Akkermansia muciniphila Amuc_1820 (KH domain protein)

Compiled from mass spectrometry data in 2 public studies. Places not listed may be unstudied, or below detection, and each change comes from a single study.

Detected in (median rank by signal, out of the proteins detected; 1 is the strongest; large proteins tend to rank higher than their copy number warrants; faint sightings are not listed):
- feces (Mus musculus with Bacteroides caecimuris with Akkermansia muciniphila) [#2600 of 3900 (1 study)]

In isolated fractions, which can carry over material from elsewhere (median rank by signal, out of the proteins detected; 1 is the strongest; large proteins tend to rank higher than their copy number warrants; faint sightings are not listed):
- cultured cells, EV-free supernatant [#240 of 1000 (1 study)]

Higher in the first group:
- added Akkermansia muciniphila vs Bacteroides caecimuris alone, in control mice, in feces of gnotobiotic mice colonized with Bacteroides caecimuris: quantified only in wild type, +Akkermansia (n=6)